== Phosphate carrier protein, mitochondrial (5574516), Aedes aegypti [Q16QS3] ==

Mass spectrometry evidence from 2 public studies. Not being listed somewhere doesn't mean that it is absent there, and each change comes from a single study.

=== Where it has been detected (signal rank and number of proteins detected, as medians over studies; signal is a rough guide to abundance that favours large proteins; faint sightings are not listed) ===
* testis (Aedes aegypti with Wolbachia pipientis) | #140 of 2400 (1 study)
* midgut | #400 of 2900 (1 study)
* embryo (Aedes aegypti with Wolbachia pipientis) | #390 of 1000 (1 study)

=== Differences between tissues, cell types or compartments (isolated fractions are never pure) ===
* early embryo vs testis — Aedes aegypti — 2.4× lower (n=3)